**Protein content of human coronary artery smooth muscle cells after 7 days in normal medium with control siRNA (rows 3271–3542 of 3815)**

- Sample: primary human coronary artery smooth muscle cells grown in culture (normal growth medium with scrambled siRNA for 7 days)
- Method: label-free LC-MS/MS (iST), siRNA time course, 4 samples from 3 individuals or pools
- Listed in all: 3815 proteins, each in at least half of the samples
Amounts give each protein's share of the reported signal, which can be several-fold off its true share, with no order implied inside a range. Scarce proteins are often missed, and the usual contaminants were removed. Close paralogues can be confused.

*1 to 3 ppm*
- A0A087WZ62 Mannosyltransferase
- A0A140VK41 Testicular secretory protein Li 41
- A0A140VK54 Testicular secretory protein Li 54
- A0A1U9X972 PRRC2A
- A8K140 Autophagy-related protein 9
- A8K1E7 cDNA FLJ76702
- A8K4V6 cDNA FLJ76394, highly similar to Homo sapiens CGI-121 protein (CGI-121), mRNA
- A8K8X0 cDNA FLJ75187, highly similar to Homo sapiens nap1 P120
- A8K946 mRNA cap guanine-N7 methyltransferase
- A8KAN5 cDNA FLJ75097, highly similar to Homo sapiens upstream binding protein 1 (LBP-1a) (UBP1), mRNA
- ABCA1 [B2RUU2]
- ABCA6 [Q8N139]
- ABCD1 [P33897]
- ABLIM3 [O94929]
- ACP1 [D3YTI2]
- ADAMTS7 [Q9UKP4]
- ADAMTSL4 [Q6UY14]
- AFG2A [Q8NB90]
- AKAP9 [A0A0A0MRF6]
- ALDH6A1 [Q02252]
- ANGPTL2 [A0A024R868]
- ANKLE2 [Q86XL3]
- ANKRD17 [O75179]
- AQR [A0A024R9L1]
- ASCC2 [Q9H1I8]
- ASPSCR1 [Q9BZE9]
- ATP6V0C [P27449]
- B0AZV8 cDNA, FLJ79548, highly similar to AP-3 complex subunit delta-1
- B2R7G4 cDNA, FLJ93435, highly similar to Homo sapiens general transcription factor IIH, polypeptide 1 (62kD subunit) (GTF2H1), mRNA
- B2R823 cDNA, FLJ93703, highly similar to Homo sapiens putatative 28 kDa protein (LOC56902), mRNA
- B2R959 cDNA, FLJ94229, highly similar to Homo sapiens heterogeneous nuclear ribonucleoprotein L (HNRPL),mRNA
- B2RAR2 cDNA, FLJ95064, highly similar to Homo sapiens nin one binding protein (NOB1P), mRNA
- B2RBB2 cDNA, FLJ95416, highly similar to Homo sapiens phosphatidylinositol glycan, class S (PIGS), mRNA
- B2RD51 Proteasome assembly chaperone 1
- B3GAT3 [Q5U676]
- B3KP18 cDNA FLJ30946 fis, clone FEBRA2007622, highly similar to RAD50-interacting protein 1
- B3KRJ9 cDNA FLJ34439 fis, clone HLUNG2001146, highly similar to Splicing factor, arginine/serine-rich 12
- B3KS28 cDNA FLJ35355 fis, clone PUAEN2000152, moderately similar to N-terminal acetyltransferase C complexcatalytic subunit MAK3
- B3KTL6 cDNA FLJ38470 fis, clone FEBRA2022013, highly similar to CCR4-NOT transcription complex subunit 2
- B3KTX3 cDNA FLJ38913 fis, clone NT2NE2008017, highly similar to Homo sapiens SEC14 and spectrin domains 1 (SESTD1), mRNA
- B3KX06 cDNA FLJ44413 fis, clone UTERU1000337, highly similar to Ca(2+)/calmodulin-dependent protein kinase phosphatase
- B3KXN9 cDNA FLJ45793 fis, clone NT2RI2009233
- B4DE27 Amino acid transporter
- B4DEF8 cDNA FLJ61100, highly similar to 39S ribosomal protein L45, mitochondrial
- B4DGC1 cDNA FLJ59877, highly similar to LAG1 longevity assurance homolog 5
- B4DHW9 Pantothenate kinase 4
- B4DI08 cDNA FLJ60091, highly similar to Hypoxia-inducible factor 1 alpha inhibitor
- B4DYS3 cDNA FLJ58307, moderately similar to Protein MICAL-2
- B4DZK0 Cysteine protease
- B4E0L0 cDNA FLJ54030, highly similar to Polymerase delta-interacting protein 3
- B4E1Z8 cDNA FLJ60392
- B4E2F9 cDNA FLJ57038, highly similar to Filamin-A
- B4E2L0 cDNA FLJ54730, highly similar to cAMP-dependent protein kinase, beta-2-catalytic subunit
- B7Z1F8 cDNA FLJ53025, highly similar to Complement C4-B
- B7Z213 cDNA FLJ50130, highly similar to Heterogeneous nuclear ribonucleoprotein Q
- B7Z5V6 cDNA FLJ57046, highly similar to Lysosomal alpha-glucosidase
- B7Z5Y8 cDNA FLJ56028, highly similar to Tripartite motif-containing protein 3
- B7Z602 cDNA FLJ59408, highly similar to 150 kDa oxygen-regulated protein (Orp150)
- BAD [A0A024R562]
- BCR/ABL [A9UF07]
- BDH2 [Q9BUT1]
- BET1L [Q9NYM9]
- BORCS5 [Q969J3]
- BORCS6 [Q96GS4]
- BYSL [Q13895]
- C19orf70 [A0A140TA86]
- C6orf203 [A0A0D9SEI0]
- CASP4 [P49662]
- CCNYL1 [Q8N7R7]
- CD302 [Q8IX05]
- CDK11B [P21127]
- CERT1 [Q9Y5P4]
- CGREF1 [Q99674]
- CIAO2B [Q9Y3D0]
- CLASP2 [O75122]
- COL2A1 [P02458]
- COL5A3 [P25940]
- CPXM2 [Q8N436]
- CTBP2 [Q5SQP8]
- CUL7 [Q14999]
- CYTH3 [O43739]
- DAGLB [Q8NCG7]
- DCTN5 [Q9BTE1]
- DCUN1D3 [Q8IWE4]
- DDI2 [Q5TDH0]
- DDX27 [Q96GQ7]
- DHRS1 [Q96LJ7]
- DNAJC2 [Q99543]
- DNASE1L1 [P49184]
- DOCK1 [A0A096LNH6]
- DRAP1 [C9JCC6]
- DTNA [Q9Y4J8]
- DYSF [O75923]
- EIF4E2 [O60573]
- EMC4 [Q5J8M3]
- ENPEP [B0BCY7]
- ENPP1 [P22413]
- EPG5 [Q9HCE0]
- ERMP1 [Q7Z2K6]
- EVI5 [O60447]
- F10 [P00742]
- F5H5P2 2-oxoisovalerate dehydrogenase subunit alpha
- FAM43A [Q8N2R8]
- FBN2 [P35556]
- FBXL18 [Q96ME1]
- FLJ00169 [Q8TEM4]
- FLYWCH2 [Q96CP2]
- FST [P19883]
- FYN [P06241]
- FYTTD1 [Q96QD9]
- GALNT7 [Q86SF2]
- GGCX [A7YA96]
- GID8 [Q9NWU2]
- GLIPR1 [P48060]
- GLMP [Q8WWB7]
- GLUL [A0A2R8YDT1]
- GOLGA1 [A0A024R869]
- GOLGA7 [Q7Z5G4]
- GOLPH3L [Q9H4A5]
- GOSR1 [G5E9T8]
- GPR89B [X5D2I6]
- GRAMD1A [M0QZ12]
- GTF2E1 [P29083]
- GTPBP1 [O00178]
- H2BNB9 ETV6/INO80D fusion protein
- hCG_40889 [A0A024R962]
- HDAC2 [Q92769]
- HEATR3 [Q7Z4Q2]
- HGSNAT [Q68CP4]
- HIP1 [O00291]
- HSPB2 [Q16082]
- HTT [P42858]
- IFT20 [A0A024QZ08]
- IL1B [P01584]
- IL6 [P05231]
- INMT [A0A090N7V3]
- ITFG1 [Q8TB96]
- KIAA2013 [Q8IYS2]
- LAGE3 [Q14657]
- LARP7 [Q4G0J3]
- LDAH [B5MDU6]
- LEO1 [Q8WVC0]
- LHPP [Q9H008]
- LPGAT1 [Q92604]
- LRBA [P50851]
- LYSMD3 [Q7Z3D4]
- MAOB [P27338]
- MCCC2 [Q9HCC0]
- MCEE [Q96PE7]
- MMP1 [P03956]
- MORF4L1 [Q9UBU8]
- MOV10 [Q9HCE1]
- MRPL14 [Q6P1L8]
- MRPL50 [Q8N5N7]
- MTA2 [A0A024R534]
- MYCBP2 [O75592]
- MYH14 [Q7Z406]
- MZT2B [B8ZZ87]
- NAA60 [Q9H7X0]
- NADK2 [Q4G0N4]
- NAT10 [Q9H0A0]
- NF1 [P21359]
- NFIC [A0A286YEX4]
- NFKB1 [A0A024RDJ4]
- NOL9 [Q5SY16]
- NT5C [Q8TCD5]
- NT5DC2 [Q9H857]
- NUBPL [Q8TB37]
- NUMBL [Q9Y6R0]
- NUP153 [A0A024QZW7]
- OCIAD2 [Q56VL3]
- OCRL [Q01968]
- ODR4 [Q5SWX8]
- OGFR [Q9NZT2]
- OSBPL3 [Q9H4L5]
- OSBPL9 [B1AKJ6]
- p16ink4a [R9S252]
- PAF1 [A0A024R0H6]
- PAIP2 [Q9BPZ3]
- PCDH10 [Q14DV7]
- PDCL [Q13371]
- PDE12 [Q6L8Q7]
- PDE6D [Q6IB24]
- PDRG1 [Q9NUG6]
- PDS5A [Q29RF7]
- PEX3 [P56589]
- PHGDHL1 [A0A024RE02]
- PHYHD1 [Q5SRE7]
- PLCB1 [Q9NQ66]
- PLD1 [Q13393]
- PLXNA3 [P51805]
- PNMA2 [Q5U5Z3]
- POP1 [Q96F88]
- POTEF [A5A3E0]
- PPIL4 [Q8WUA2]
- PPL [O60437]
- PPP4C [A0A024R625]
- PPP4R3A [Q6IN85]
- PPP6R2 [O75170]
- PQBP1 [A0A0S2Z4V5]
- PRKCI [P41743]
- PROS1 [A0A0S2Z4L3]
- PSD3 [Q9NYI0]
- PUM3 [Q15397]
- Q2VIL4 RcDNAJ9
- Q53F41 Translation factor sui1 homolog
- Q86TX8 Protein farnesyltransferase subunit beta
- Q86X69 PON2 protein
- Q9UEI6 Polio virus related protein 2, alpha isoform
- RABGAP1L [Q5R372]
- RAD21 [O60216]
- RAD23A [A0A024R7G8]
- RAP2A [P10114]
- RAVER1 [E9PAU2]
- RBCK1 [Q9BYM8]
- RIOK2 [Q9BVS4]
- RIPK2 [A0A0S2Z4Z8]
- RNF114 [Q9Y508]
- RNF214 [Q8ND24]
- ROR1 [A2VCQ3]
- RPAP3 [Q9H6T3]
- RUSF1 [Q96GQ5]
- SCRN2 [J3QL71]
- SEC11C [Q9BY50]
- SELENOS [E9PN30]
- SH3BP1 [Q9Y3L3]
- SHFL [Q9NUL5]
- SLC38A7 [Q9NVC3]
- SNX27 [Q96L92]
- SNX33 [Q8WV41]
- SPG21 [Q9NZD8]
- SRGAP1 [A0A2X0SFI2]
- STARD7 [Q9NQZ5]
- STON1-GTF2A1L [Q3MIM1]
- STX2 [P32856]
- SUMF1 [Q8NBK3]
- SUPT6H [Q7KZ85]
- SYNE3 [Q6ZMZ3]
- TACC1 [O75410]
- TAGLN3 [Q9UI15]
- TBC1D5 [A0A024R2H0]
- TBC1D9B [B9A6K8]
- TCF25 [Q9BQ70]
- TEP1 [Q99973]
- TEX2 [A0A087WVA8]
- TFPI2 [P48307]
- TGFBR2 [D2JYI1]
- TNFAIP8L3 [Q5GJ75]
- TNFRSF10D [Q9UBN6]
- TNPO3 [C9J7E5]
- TSC22D4 [Q9Y3Q8]
- TUBAL3 [A6NHL2]
- TUBGCP3 [Q96CW5]
- UBAP2 [Q5T6F2]
- UBE2A [P49459]
- UBE2O [Q9C0C9]
- UBE2Q1 [Q7Z7E8]
- UBR1 [Q8IWV7]
- UCK2 [A0A2R8Y653]
- UFSP2 [Q9NUQ7]
- VCPIP1 [Q96JH7]
- VPS51 [Q9UID3]
- VPS52 [Q4VXZ2]
- VRK2 [Q86Y07]
- VTI1A [Q96AJ9]
- WDR37 [A0A087WTQ2]
- WDR57 [A0MNP2]
- YME1L1 [Q96TA2]
- ZC3H4 [Q9UPT8]
- ZC3H7A [Q8IWR0]
- ZNFX1 [H0UI63]
- ZYG11B [Q9C0D3]